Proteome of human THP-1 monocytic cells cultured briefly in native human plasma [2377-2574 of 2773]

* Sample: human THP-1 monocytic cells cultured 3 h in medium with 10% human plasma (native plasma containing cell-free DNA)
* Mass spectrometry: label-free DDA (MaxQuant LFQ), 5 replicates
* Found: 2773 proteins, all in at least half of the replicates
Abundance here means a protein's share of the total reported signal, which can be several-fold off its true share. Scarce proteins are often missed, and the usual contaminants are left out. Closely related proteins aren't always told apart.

| rank | symbol | protein | share (ppm) | detected in |
| --- | --- | --- | --- | --- |
| 2377 | VPS29 | Vacuolar protein sorting-associated protein 29 | 17 | 5/5 |
| 2378 | PIN1 | Peptidyl-prolyl cis-trans isomerase NIMA-interacting 1 | 17 | 3/5 |
| 2379 | POLRMT | DNA-directed RNA polymerase, mitochondrial | 17 | 4/5 |
| 2380 | SPPL2A | Signal peptide peptidase-like 2A | 17 | 3/5 |
| 2381 | MEPCE | 7SK snRNA methylphosphate capping enzyme | 17 | 4/5 |
| 2382 | STX5 | Syntaxin-5 | 16 | 3/5 |
| 2383 | XPO4 | Exportin-4 | 16 | 5/5 |
| 2384 | POLR2E | DNA-directed RNA polymerases I, II, and III subunit RPABC1 | 16 | 5/5 |
| 2385 | RSF1 | Remodeling and spacing factor 1 | 16 | 5/5 |
| 2386 | ATP5MK | ATP synthase F(0) complex subunit k, mitochondrial | 16 | 3/5 |
| 2387 | CHAF1B | Chromatin assembly factor 1 subunit B | 16 | 3/5 |
| 2388 | RBM34 | RNA-binding protein 34 | 16 | 5/5 |
| 2389 | WIPI2 | WD repeat domain phosphoinositide-interacting protein 2 | 16 | 3/5 |
| 2390 | CDC16 | Cell division cycle protein 16 homolog | 16 | 5/5 |
| 2391 | PLK1 | Serine/threonine-protein kinase PLK1 | 16 | 5/5 |
| 2392 | CYP20A1 | Cytochrome P450 20A1 | 16 | 5/5 |
| 2393 | CAND2 | Cullin-associated NEDD8-dissociated protein 2 | 16 | 5/5 |
| 2394 | PUS7 | Pseudouridylate synthase 7 homolog | 16 | 5/5 |
| 2395 | KIF22 | Kinesin-like protein KIF22 | 16 | 5/5 |
| 2396 | SMG5 | Nonsense-mediated mRNA decay factor SMG5 | 16 | 4/5 |
| 2397 | MRPL4 | Large ribosomal subunit protein uL4m | 16 | 4/5 |
| 2398 | ACTR1B | Beta-centractin | 16 | 4/5 |
| 2399 | NDUFS8 | NADH dehydrogenase [ubiquinone] iron-sulfur protein 8, mitochondrial | 16 | 5/5 |
| 2400 | ARID1A | AT-rich interactive domain-containing protein 1A | 16 | 5/5 |
| 2401 | CD44 | CD44 antigen | 16 | 5/5 |
| 2402 | USP47 | Ubiquitin carboxyl-terminal hydrolase 47 | 16 | 4/5 |
| 2403 | KIAA0930 | Uncharacterized protein KIAA0930 | 16 | 5/5 |
| 2404 | RBM4 | RNA-binding protein 4 | 16 | 4/5 |
| 2405 | CFD | Complement factor D | 16 | 3/5 |
| 2406 | NUBP1 | Cytosolic Fe-S cluster assembly factor NUBP1 | 16 | 4/5 |
| 2407 | NOL10 | Nucleolar protein 10 | 16 | 5/5 |
| 2408 | SQSTM1 | Sequestosome-1 | 16 | 3/5 |
| 2409 | TAPBP | Tapasin | 16 | 5/5 |
| 2410 | MED23 | Mediator of RNA polymerase II transcription subunit 23 | 16 | 5/5 |
| 2411 | VPS39 | Vam6/Vps39-like protein | 16 | 5/5 |
| 2412 | PSEN1 | Presenilin-1 | 16 | 5/5 |
| 2413 | BCS1L | Mitochondrial chaperone BCS1 | 16 | 5/5 |
| 2414 | QNG1 | Queuosine 5'-phosphate N-glycosylase/hydrolase | 16 | 4/5 |
| 2415 | LYPLA1 | Acyl-protein thioesterase 1 | 16 | 4/5 |
| 2416 | INF2 | Inverted formin-2 | 16 | 5/5 |
| 2417 | VPS33B | Vacuolar protein sorting-associated protein 33B | 16 | 4/5 |
| 2418 | NAA50 | N-alpha-acetyltransferase 50 | 16 | 4/5 |
| 2419 | EXOC2 | Exocyst complex component 2 | 16 | 5/5 |
| 2420 | MCMBP | Mini-chromosome maintenance complex-binding protein | 16 | 5/5 |
| 2421 | EHMT2 | Histone-lysine N-methyltransferase EHMT2 | 16 | 5/5 |
| 2422 | KIFC1 | Kinesin-like protein KIFC1 | 16 | 4/5 |
| 2423 | PHAX | Phosphorylated adapter RNA export protein | 16 | 5/5 |
| 2424 | BMP8B/BMP8A | Bone morphogenetic protein 8B | 16 | 5/5 |
| 2425 | LRRC8C | Volume-regulated anion channel subunit LRRC8C | 16 | 3/5 |
| 2426 | TERF2IP | Telomeric repeat-binding factor 2-interacting protein 1 | 16 | 3/5 |
| 2427 | HINT2 | Adenosine 5'-monophosphoramidase HINT2 | 15 | 5/5 |
| 2428 | NDUFA4 | Cytochrome c oxidase subunit NDUFA4 | 15 | 3/5 |
| 2429 | VPS45 | Vacuolar protein sorting-associated protein 45 | 15 | 5/5 |
| 2430 | BRPF1 | Peregrin | 15 | 5/5 |
| 2431 | IBA57 | Iron-sulfur cluster assembly factor IBA57, mitochondrial | 15 | 4/5 |
| 2432 | SLC2A5 | Solute carrier family 2, facilitated glucose transporter member 5 | 15 | 3/5 |
| 2433 | FNTA | Protein farnesyltransferase/geranylgeranyltransferase type-1 subunit alpha | 15 | 5/5 |
| 2434 | RBM6 | RNA-binding protein 6 | 15 | 5/5 |
| 2435 | SLC16A3 | Monocarboxylate transporter 4 | 15 | 5/5 |
| 2436 | UBE2Q1 | Ubiquitin-conjugating enzyme E2 Q1 | 15 | 5/5 |
| 2437 | HSPA13 | Heat shock 70 kDa protein 13 | 15 | 5/5 |
| 2438 | CIP2A | Protein CIP2A | 15 | 4/5 |
| 2439 | NUDT3 | Diphosphoinositol polyphosphate phosphohydrolase 1 | 15 | 3/5 |
| 2440 | DDX24 | ATP-dependent RNA helicase DDX24 | 15 | 4/5 |
| 2441 | PTPN11 | Tyrosine-protein phosphatase non-receptor type 11 | 15 | 4/5 |
| 2442 | DHX37 | Probable ATP-dependent RNA helicase DHX37 | 15 | 5/5 |
| 2443 | PRKAG1 | 5'-AMP-activated protein kinase subunit gamma-1 | 15 | 5/5 |
| 2444 | CWC15 | Spliceosome-associated protein CWC15 homolog | 15 | 4/5 |
| 2445 | CTNNA1 | Catenin alpha-1 | 15 | 4/5 |
| 2446 | CENPC | Centromere protein C | 15 | 5/5 |
| 2447 | CPVL | Probable serine carboxypeptidase CPVL | 15 | 4/5 |
| 2448 | IRF8 | Interferon regulatory factor 8 | 15 | 3/5 |
| 2449 | TMEM205 | Transmembrane protein 205 | 15 | 5/5 |
| 2450 | NMI | N-myc-interactor | 15 | 5/5 |
| 2451 | VPS26C | Vacuolar protein sorting-associated protein 26C | 15 | 5/5 |
| 2452 | MYO9B | Unconventional myosin-IXb | 15 | 4/5 |
| 2453 | WASHC5 | WASH complex subunit 5 | 15 | 5/5 |
| 2454 | UTP20 | Small subunit processome component 20 homolog | 15 | 5/5 |
| 2455 | ING5/ING4 | Inhibitor of growth protein 5 | 15 | 4/5 |
| 2456 | EXOSC5 | Exosome complex component RRP46 | 15 | 4/5 |
| 2457 | PLXNB2 | Plexin-B2 | 15 | 4/5 |
| 2458 | NUP54 | Nucleoporin p54 | 15 | 5/5 |
| 2459 | STX10 | Syntaxin-10 | 15 | 4/5 |
| 2460 | MRPL12 | Large ribosomal subunit protein bL12m | 15 | 4/5 |
| 2461 | ELP2 | Elongator complex protein 2 | 15 | 4/5 |
| 2462 | PPP2R5E | Serine/threonine-protein phosphatase 2A 56 kDa regulatory subunit epsilon isoform | 15 | 3/5 |
| 2463 | ESF1 | ESF1 homolog | 15 | 5/5 |
| 2464 | SERPING1 | Plasma protease C1 inhibitor | 14 | 4/5 |
| 2465 | TSSC4 | U5 small nuclear ribonucleoprotein TSSC4 | 14 | 3/5 |
| 2466 | PMVK | Phosphomevalonate kinase | 14 | 4/5 |
| 2467 | ORM1 | Alpha-1-acid glycoprotein 1 | 14 | 4/5 |
| 2468 | EP300 | Histone acetyltransferase p300 | 14 | 4/5 |
| 2469 | SLC25A12 | Electrogenic aspartate/glutamate antiporter SLC25A12, mitochondrial | 14 | 4/5 |
| 2470 | YIF1B | Protein YIF1B | 14 | 4/5 |
| 2471 | BAZ2A | Bromodomain adjacent to zinc finger domain protein 2A | 14 | 4/5 |
| 2472 | AGPAT1 | 1-acyl-sn-glycerol-3-phosphate acyltransferase alpha | 14 | 5/5 |
| 2473 | CBX8 | Chromobox protein homolog 8 | 14 | 5/5 |
| 2474 | BNIP2 | BCL2/adenovirus E1B 19 kDa protein-interacting protein 2 | 14 | 4/5 |
| 2475 | ZRANB2 | Zinc finger Ran-binding domain-containing protein 2 | 14 | 4/5 |
| 2476 | PPP1R27 | Protein phosphatase 1 regulatory subunit 27 | 14 | 5/5 |
| 2477 | TXLNA | Alpha-taxilin | 14 | 5/5 |
| 2478 | NADSYN1 | Glutamine-dependent NAD(+) synthetase | 14 | 5/5 |
| 2479 | DERA | Deoxyribose-phosphate aldolase | 14 | 5/5 |
| 2480 | FNDC3B | Fibronectin type III domain-containing protein 3B | 14 | 4/5 |
| 2481 | CRYZ | Quinone oxidoreductase | 14 | 3/5 |
| 2482 | RUNX1 | Runt-related transcription factor 1 | 14 | 5/5 |
| 2483 | AK1 | Adenylate kinase isoenzyme 1 | 14 | 5/5 |
| 2484 | CYCS | Cytochrome c | 14 | 4/5 |
| 2485 | TP53RK | EKC/KEOPS complex subunit TP53RK | 14 | 5/5 |
| 2486 | RPS19 | Small ribosomal subunit protein eS19 | 14 | 5/5 |
| 2487 | MOB4 | MOB-like protein phocein | 14 | 4/5 |
| 2488 | SLC7A5 | Large neutral amino acids transporter small subunit 1 | 14 | 5/5 |
| 2489 | TRMT61A | tRNA (adenine(58)-N(1))-methyltransferase catalytic subunit TRMT61A | 14 | 4/5 |
| 2490 | EXOC3 | Exocyst complex component 3 | 14 | 5/5 |
| 2491 | ZNF592 | Zinc finger protein 592 | 14 | 3/5 |
| 2492 | QRICH1 | Transcriptional regulator QRICH1 | 14 | 3/5 |
| 2493 | SPARC | SPARC | 14 | 5/5 |
| 2494 | CSTF2T/CSTF2 | Cleavage stimulation factor subunit 2 tau variant | 14 | 4/5 |
| 2495 | MYOF | Myoferlin | 14 | 3/5 |
| 2496 | WDR55 | WD repeat-containing protein 55 | 14 | 4/5 |
| 2497 | OGFR | Opioid growth factor receptor | 14 | 5/5 |
| 2498 | ARRB1 | Beta-arrestin-1 | 13 | 5/5 |
| 2499 | ERBIN | Erbin | 13 | 3/5 |
| 2500 | PIH1D1 | PIH1 domain-containing protein 1 | 13 | 4/5 |
| 2501 | PPP6R3 | Serine/threonine-protein phosphatase 6 regulatory subunit 3 | 13 | 3/5 |
| 2502 | NFYC | Nuclear transcription factor Y subunit gamma | 13 | 5/5 |
| 2503 | URI1 | Unconventional prefoldin RPB5 interactor 1 | 13 | 4/5 |
| 2504 | RTF2 | Replication termination factor 2 | 13 | 5/5 |
| 2505 | MTARC1/MTARC2 | Mitochondrial amidoxime-reducing component 1 | 13 | 5/5 |
| 2506 | XRN1 | 5'-3' exoribonuclease 1 | 13 | 5/5 |
| 2507 | ARMC8 | Armadillo repeat-containing protein 8 | 13 | 3/5 |
| 2508 | OCIAD1 | OCIA domain-containing protein 1 | 13 | 4/5 |
| 2509 | TTC1 | Tetratricopeptide repeat protein 1 | 13 | 5/5 |
| 2510 | BOLA2 | BolA-like protein 2 | 13 | 3/5 |
| 2511 | PPID | Peptidyl-prolyl cis-trans isomerase D | 13 | 5/5 |
| 2512 | PDCL3 | Phosducin-like protein 3 | 13 | 3/5 |
| 2513 | VAT1L | Synaptic vesicle membrane protein VAT-1 homolog-like | 13 | 5/5 |
| 2514 | TRIP6 | Thyroid receptor-interacting protein 6 | 13 | 3/5 |
| 2515 | TMX4 | Thioredoxin-related transmembrane protein 4 | 13 | 5/5 |
| 2516 | OGA | Protein O-GlcNAcase | 13 | 3/5 |
| 2517 | RFC3 | Replication factor C subunit 3 | 13 | 4/5 |
| 2518 | MEMO1 | Protein MEMO1 | 13 | 5/5 |
| 2519 | COPG2 | Coatomer subunit gamma-2 | 13 | 4/5 |
| 2520 | NBAS | NBAS subunit of NRZ tethering complex | 13 | 5/5 |
| 2521 | PAFAH1B2 | Platelet-activating factor acetylhydrolase IB subunit alpha2 | 13 | 3/5 |
| 2522 | PIAS1 | E3 SUMO-protein ligase PIAS1 | 13 | 4/5 |
| 2523 | POLE3 | DNA polymerase epsilon subunit 3 | 13 | 4/5 |
| 2524 | SP100 | Nuclear autoantigen Sp-100 | 13 | 3/5 |
| 2525 | ODR4 | Protein odr-4 homolog | 13 | 4/5 |
| 2526 | ARFGAP2 | ADP-ribosylation factor GTPase-activating protein 2 | 13 | 4/5 |
| 2527 | ATF7IP | Activating transcription factor 7-interacting protein 1 | 13 | 4/5 |
| 2528 | PPP1R12A | Protein phosphatase 1 regulatory subunit 12A | 13 | 5/5 |
| 2529 | ZW10 | Centromere/kinetochore protein zw10 homolog | 13 | 4/5 |
| 2530 | PPIL3 | Peptidyl-prolyl cis-trans isomerase-like 3 | 13 | 3/5 |
| 2531 | ARMC6 | Armadillo repeat-containing protein 6 | 13 | 4/5 |
| 2532 | EP400 | E1A-binding protein p400 | 13 | 5/5 |
| 2533 | PEF1 | Peflin | 13 | 5/5 |
| 2534 | FAM98B | Protein FAM98B | 13 | 5/5 |
| 2535 | STRN | Striatin | 12 | 3/5 |
| 2536 | ATP5PB | ATP synthase peripheral stalk subunit b, mitochondrial | 12 | 4/5 |
| 2537 | MICU2 | Calcium uptake protein 2, mitochondrial | 12 | 5/5 |
| 2538 | GMPPB | Mannose-1-phosphate guanylyltransferase catalytic subunit beta | 12 | 5/5 |
| 2539 | RNASE2 | Non-secretory ribonuclease | 12 | 4/5 |
| 2540 | ATP2C1 | Calcium-transporting ATPase type 2C member 1 | 12 | 5/5 |
| 2541 | ALDH3A2 | Aldehyde dehydrogenase family 3 member A2 | 12 | 4/5 |
| 2542 | AKT1 | RAC-alpha serine/threonine-protein kinase | 12 | 3/5 |
| 2543 | PGAM5 | Serine/threonine-protein phosphatase PGAM5, mitochondrial | 12 | 5/5 |
| 2544 | PPP4R1 | Serine/threonine-protein phosphatase 4 regulatory subunit 1 | 12 | 5/5 |
| 2545 | MTIF2 | Translation initiation factor IF-2, mitochondrial | 12 | 4/5 |
| 2546 | SEC61G | Protein transport protein Sec61 subunit gamma | 12 | 4/5 |
| 2547 | LRBA | Lipopolysaccharide-responsive and beige-like anchor protein | 12 | 5/5 |
| 2548 | VLDLR | Very low-density lipoprotein receptor | 12 | 5/5 |
| 2549 | RRAGC/RRAGD | Ras-related GTP-binding protein C | 12 | 4/5 |
| 2550 | LUM | Lumican | 12 | 5/5 |
| 2551 | RPL31 | Large ribosomal subunit protein eL31 | 12 | 5/5 |
| 2552 | BPTF | Nucleosome-remodeling factor subunit BPTF | 12 | 4/5 |
| 2553 | FLOT1 | Flotillin-1 | 12 | 5/5 |
| 2554 | TEX264 | Testis-expressed protein 264 | 12 | 3/5 |
| 2555 | ZMYM3 | Zinc finger MYM-type protein 3 | 12 | 3/5 |
| 2556 | ASCC2 | Activating signal cointegrator 1 complex subunit 2 | 12 | 4/5 |
| 2557 | EXOC1 | Exocyst complex component 1 | 12 | 4/5 |
| 2558 | AGO2/AGO3 | Protein argonaute-2 | 12 | 3/5 |
| 2559 | RBM27 | RNA-binding protein 27 | 12 | 3/5 |
| 2560 | TRMT2A | tRNA (uracil-5-)-methyltransferase homolog A | 12 | 5/5 |
| 2561 | ALDH5A1 | Succinate-semialdehyde dehydrogenase, mitochondrial | 12 | 4/5 |
| 2562 | NCBP2 | Nuclear cap-binding protein subunit 2 | 12 | 5/5 |
| 2563 | TRAM1 | Translocating chain-associated membrane protein 1 | 11 | 4/5 |
| 2564 | SCRN3 | Secernin-3 | 11 | 4/5 |
| 2565 | VWA8 | von Willebrand factor A domain-containing protein 8 | 11 | 5/5 |
| 2566 | YBX3 | Y-box-binding protein 3 | 11 | 5/5 |
| 2567 | TIA1 | Cytotoxic granule associated RNA binding protein TIA1 | 11 | 3/5 |
| 2568 | ABRAXAS2 | BRISC complex subunit Abraxas 2 | 11 | 3/5 |
| 2569 | CARS2 | Probable cysteine--tRNA ligase, mitochondrial | 11 | 5/5 |
| 2570 | PLD1 | Phospholipase D1 | 11 | 4/5 |
| 2571 | PTPA | Serine/threonine-protein phosphatase 2A activator | 11 | 4/5 |
| 2572 | NRDE2 | Nuclear exosome regulator NRDE2 | 11 | 5/5 |
| 2573 | HPF1 | Histone PARylation factor 1 | 11 | 3/5 |
| 2574 | DAG1 | Dystroglycan 1 | 11 | 5/5 |